Pyruvate kinase (LOC710798), Macaca mulatta

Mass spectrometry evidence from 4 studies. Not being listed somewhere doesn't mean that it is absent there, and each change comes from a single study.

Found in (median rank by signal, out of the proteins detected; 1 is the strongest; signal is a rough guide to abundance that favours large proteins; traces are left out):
- entorhinal cortex [#130 of 1300 (1 study)]
- dorsolateral prefrontal cortex [#120 of 1100 (1 study)]
- skeletal muscle [#400 of 2000 (1 study)]
- primary visual cortex [#420 of 1200 (1 study)]
- seminal plasma [#580 of 1600 (1 study)]
- hippocampus [#4000 of 5800 (1 study)]

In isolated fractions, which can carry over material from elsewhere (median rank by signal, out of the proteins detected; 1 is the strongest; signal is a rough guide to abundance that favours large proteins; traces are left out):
- lens nucleus, water-insoluble fraction [#70 of 270 (1 study)]